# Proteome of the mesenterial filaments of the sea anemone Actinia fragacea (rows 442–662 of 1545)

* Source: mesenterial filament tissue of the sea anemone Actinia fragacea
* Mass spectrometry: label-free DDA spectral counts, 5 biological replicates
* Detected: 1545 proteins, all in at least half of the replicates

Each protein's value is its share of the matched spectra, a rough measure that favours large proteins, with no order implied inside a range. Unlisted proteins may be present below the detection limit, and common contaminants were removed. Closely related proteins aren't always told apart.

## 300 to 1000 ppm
* LOC116286391, Propionyl-CoA carboxylase alpha chain, mitochondrial
* LOC116286621, Uncharacterized protein LOC116286621
* LOC116286766, Unconventional myosin-XVIIIa-like
* LOC116286972, Sorting nexin-3
* LOC116286995, Peptidyl-prolyl cis-trans isomerase
* LOC116287108, Uncharacterized protein LOC116287108
* LOC116287287, EIF-2-alpha kinase activator GCN1-like
* LOC116287372, Polyadenylate-binding protein
* LOC116287542, Glycine--tRNA ligase
* LOC116287878, Dynein light chain
* LOC116287920, Hypoxia up-regulated protein 1
* LOC116288074, Dynein axonemal heavy chain 7
* LOC116288077, Death-associated protein kinase 3-like
* LOC116288405, peptidylprolyl isomerase
* LOC116288498, Uncharacterized protein LOC116288498 isoform X1
* LOC116288513, Proteasome subunit alpha type
* LOC116288977, Myosin regulatory light polypeptide 9-like
* LOC116289045, Alpha-mannosidase
* LOC116289070, Uncharacterized protein LOC116289070
* LOC116289090, Prefoldin subunit 5-like isoform X1
* LOC116289167, Aldehyde dehydrogenase, mitochondrial-like
* LOC116289196, U6 snRNA-associated Sm-like protein LSm2
* LOC116289244, Ubiquitin carboxyl-terminal hydrolase
* LOC116289314, MAM and LDL-receptor class A domain-containing protein 2-like
* LOC116289666, Beta-ureidopropionase
* LOC116289870, Coactosin-like protein
* LOC116290024, Biliverdin reductase A-like
* LOC116290092, Tumor protein D54-like isoform X1
* LOC116290375, Large ribosomal subunit protein P2
* LOC116290559, Peptidyl-glycine alpha-amidating monooxygenase B-like isoform X1
* LOC116290562, Zinc finger RNA-binding protein-like
* LOC116290565, Uncharacterized protein LOC116290565
* LOC116290673, Actin-depolymerizing factor 3-like
* LOC116290846, 40S ribosomal protein S14
* LOC116290900, Xylose isomerase
* LOC116290901, Vigilin-like
* LOC116290999, Metalloendopeptidase
* LOC116291117, Uncharacterized protein LOC116291117
* LOC116291174, Phosphomannomutase
* LOC116291256, Myoferlin-like isoform X1
* LOC116291290, Protein DD3-3-like
* LOC116291404, Eukaryotic translation initiation factor 5A
* LOC116291596, 60S ribosomal protein L36
* LOC116291686, Lysosome-associated membrane glycoprotein 5
* LOC116291703, Sodium/potassium-transporting ATPase subunit alpha
* LOC116291870, glycogenin glucosyltransferase
* LOC116291922, Large ribosomal subunit protein eL6
* LOC116291963, Translationally-controlled tumor protein homolog
* LOC116291989, coproporphyrinogen oxidase
* LOC116291996, Uncharacterized protein LOC116291996
* LOC116292106, Electron transfer flavoprotein subunit beta
* LOC116292141, Serrate RNA effector molecule homolog isoform X1
* LOC116292149, Proteasomal ubiquitin receptor ADRM1-A-like isoform X1
* LOC116292214, Dynein light chain Tctex-type 1
* LOC116292269, Nucleoplasmin-like protein ANO39 isoform X1
* LOC116292589, Calnexin-like
* LOC116292725, non-specific serine/threonine protein kinase
* LOC116293115, Cytochrome c1, heme protein, mitochondrial
* LOC116293184, Adenosine deaminase
* LOC116293416, Protein-L-isoaspartate O-methyltransferase
* LOC116293435, Trichohyalin-like
* LOC116293512, cAMP-dependent protein kinase
* LOC116293519, Histone-binding protein N1/N2-like isoform X1
* LOC116293695, Outer dynein arm-docking complex subunit 4
* LOC116293824, Transcription elongation factor SPT5
* LOC116293850, Large ribosomal subunit protein uL15
* LOC116293889, Dolichyl-diphosphooligosaccharide--protein glycosyltransferase 48 kDa subunit
* LOC116293963, Uncharacterized protein YMR196W-like isoform X1
* LOC116294132, Toll-interacting protein-like
* LOC116294142, Hsp90 chaperone protein kinase-targeting subunit
* LOC116294308, Pyruvate dehydrogenase E1 component subunit alpha
* LOC116294531, V-type proton ATPase subunit G
* LOC116294569, Glutathione peroxidase
* LOC116294609, Homer protein homolog 2-like isoform X1
* LOC116294612, 40S ribosomal protein S6
* LOC116294673, Vacuolar protein-sorting-associated protein 25
* LOC116294716, Nck-associated protein 1 homolog isoform X2
* LOC116294737, Piwi-like protein 1
* LOC116294882, Barrier-to-autointegration factor-like protein
* LOC116295216, Calcineurin subunit B type 1
* LOC116295310, Ferritin
* LOC116295501, Ubiquitin-like-conjugating enzyme ATG3
* LOC116295565, 26S proteasome non-ATPase regulatory subunit 1
* LOC116295612, Uncharacterized protein LOC116295612
* LOC116295621, Microtubule-associated protein Jupiter
* LOC116295760, Latent-transforming growth factor beta-binding protein 3-like
* LOC116295784, MAGUK p55 subfamily member 6-like isoform X1
* LOC116295811, Coadhesin-like
* LOC116295882, Proteasome subunit alpha type
* LOC116295973, ATP synthase-coupling factor 6, mitochondrial-like
* LOC116296163, Uncharacterized protein LOC116296163 isoform X1
* LOC116296372, 40S ribosomal protein S7
* LOC116296427, Proteasome subunit beta
* LOC116296620, NADH dehydrogenase [ubiquinone] flavoprotein 2, mitochondrial-like
* LOC116296624, NADH dehydrogenase [ubiquinone] 1 alpha subcomplex subunit 8
* LOC116296751, Caldesmon-like isoform X1
* LOC116296927, RNA-binding protein RO60
* LOC116296968, Nucleoside diphosphate kinase
* LOC116297204, Metalloendopeptidase
* LOC116297236, Fascin
* LOC116297418, Large ribosomal subunit protein eL14
* LOC116297454, Ras GTPase-activating-like protein IQGAP1 isoform X1
* LOC116297478, methylmalonate-semialdehyde dehydrogenase (CoA acylating)
* LOC116297746, Uncharacterized protein LOC116297746
* LOC116297776, ATP synthase subunit gamma
* LOC116297962, Integrin alpha-6-like isoform X1
* LOC116298045, 6-phosphogluconate dehydrogenase, decarboxylating
* LOC116298142, Leucine zipper transcription factor-like protein 1
* LOC116298198, Twinfilin
* LOC116298215, 60S ribosomal protein L7a
* LOC116298252, Serine/threonine-protein phosphatase 2A 65 kDa regulatory subunit A alpha isoform-like
* LOC116298313, Progranulin-like
* LOC116298335, Sperm-associated antigen 16 protein-like
* LOC116298363, Programmed cell death 6-interacting protein-like
* LOC116298377, Serine/threonine-protein kinase 31-like
* LOC116298467, Isochorismatase domain-containing protein 1-like
* LOC116298489, Branchpoint-bridging protein
* LOC116298505, UV excision repair protein RAD23
* LOC116298541, Adenosine kinase
* LOC116298646, cathepsin X
* LOC116298803, Integumentary mucin C.1-like
* LOC116298807, protein disulfide-isomerase
* LOC116298823, Dynein heavy chain 6, axonemal-like
* LOC116298860, Large ribosomal subunit protein eL38
* LOC116298900, Uncharacterized protein LOC116298900
* LOC116298930, 40S ribosomal protein S27
* LOC116299072, Heat shock factor-binding protein 1
* LOC116299093, Carboxylic ester hydrolase
* LOC116299275, Nascent polypeptide-associated complex subunit alpha-like
* LOC116299297, Epsin-2-like
* LOC116299369, Costars family protein v1g158749-like
* LOC116299393, Serine/threonine-protein phosphatase
* LOC116299474, CD109 antigen
* LOC116299518, THO complex subunit 4-like
* LOC116299584, Mammalian ependymin-related protein 1-like
* LOC116299720, Dynein heavy chain, cytoplasmic
* LOC116299765, 60S acidic ribosomal protein P0
* LOC116299878, Tropomodulin-1-like
* LOC116300054, Calmodulin-like
* LOC116300072, Leucine-rich PPR motif-containing protein, mitochondrial-like
* LOC116300096, Ubiquilin
* LOC116300153, Protein mono-ADP-ribosyltransferase PARP12-like
* LOC116300238, Transaldolase
* LOC116300249, Gelsolin-like protein 1
* LOC116300603, Uncharacterized protein LOC116300603
* LOC116300604, Glycine cleavage system H protein
* LOC116300680, Uncharacterized protein LOC116300680 isoform X1
* LOC116300691, Alanine--tRNA ligase
* LOC116300731, Fibrinogen C domain-containing protein 1-like
* LOC116300795, Pancreatic secretory granule membrane major glycoprotein GP2-like
* LOC116301113, Alanine--glyoxylate aminotransferase
* LOC116301145, Dynactin subunit 2-B-like
* LOC116301239, Testin-like isoform X1
* LOC116301401, Metalloendopeptidase
* LOC116301538, Tropomyosin-2-like
* LOC116301733, Hypoxanthine phosphoribosyltransferase
* LOC116301742, Extended synaptotagmin-2-A-like isoform X1
* LOC116301977, Actin-binding LIM protein 3-like
* LOC116302213, 40S ribosomal protein S15
* LOC116302216, Glutamate dehydrogenase
* LOC116302387, Trichohyalin-like isoform X1
* LOC116302398, FAD-linked oxidoreductase DDB_G0289697-like
* LOC116302426, Uncharacterized protein ZK1073.1-like
* LOC116302554, Uncharacterized protein LOC116302554
* LOC116302680, WD repeat-containing protein 63-like isoform X1
* LOC116302681, Dipeptidyl peptidase 2-like
* LOC116302714, Radial spoke head protein 4 homolog A-like
* LOC116302716, RNA helicase
* LOC116302933, Small ubiquitin-related modifier
* LOC116303098, Plasminogen-like
* LOC116303176, SH3 domain-binding glutamic acid-rich-like protein
* LOC116303499, Actin-related protein 2/3 complex subunit 5
* LOC116303643, Small ribosomal subunit protein eS17
* LOC116303766, Ras-related protein Rab-14
* LOC116303936, S-adenosylmethionine synthase
* LOC116303944, Mitochondrial import inner membrane translocase subunit
* LOC116304096, Uncharacterized protein LOC116304096
* LOC116304115, Protein DEK-like
* LOC116304173, Mechanosensory protein 2-like
* LOC116304314, 3-hydroxyacyl-CoA dehydrogenase type-2
* LOC116304714, Uncharacterized protein LOC116304714
* LOC116304786, Dynein heavy chain 10, axonemal-like
* LOC116304817, dCMP deaminase
* LOC116304912, Arsenite methyltransferase
* LOC116305171, NAD(P) transhydrogenase, mitochondrial
* LOC116305206, Sorcin-like isoform X1
* LOC116305270, Chloride intracellular channel exc-4-like
* LOC116305393, cAMP-dependent protein kinase type II regulatory subunit
* LOC116305411, Translocon-associated protein subunit alpha
* LOC116305465, Ras-like GTP-binding protein RHO
* LOC116305500, Uncharacterized protein LOC116305500
* LOC116305519, Chymotrypsinogen B-like
* LOC116305630, DBH-like monooxygenase protein 1 homolog isoform X1
* LOC116305917, U6 snRNA-associated Sm-like protein LSm8
* LOC116305965, Aconitate hydratase, mitochondrial
* LOC116306201, Actin-related protein 3
* LOC116306378, Branched-chain-amino-acid aminotransferase
* LOC116306391, Ribosomal protein L15
* LOC116306444, Vacuolar protein sorting-associated protein 35
* LOC116306652, RIB43A-like with coiled-coils protein 2
* LOC116306711, Endoplasmic reticulum resident protein 44-like
* LOC116306881, Hematopoietic prostaglandin D synthase-like isoform X1
* LOC116306971, Radial spoke head protein 4 homolog A-like
* LOC116307163, Tubulin-specific chaperone A
* LOC116307218, Calcium-transporting ATPase
* LOC116307355, Tropomyosin-1-like
* LOC116307528, N-acetylneuraminate lyase
* LOC116307695, Integrin alpha-9-like isoform X1
* LOC116307807, Dual serine/threonine and tyrosine protein kinase
* LOC116307943, Ganglioside GM2 activator-like
* LOC116308110, Ribose-phosphate pyrophosphokinase 4-like
* LOC116308233, Prefoldin subunit 6-like
* LOC116308236, peptidylprolyl isomerase
* LOC116308293, Nucleoprotein TPR-like isoform X1
* LOC116308367, Epidermal growth factor receptor substrate 15-like 1 isoform X1
* LOC116308428, Cilia- and flagella-associated protein 58-like
* LOC116308597, Large ribosomal subunit protein uL11
* LOC116308633, D-amino-acid oxidase-like
* LOC116308635, Nucleosome assembly protein 1-like 1
* LOC116308659, Retinal dehydrogenase 1-like
* LOC116308772, ADAM10 endopeptidase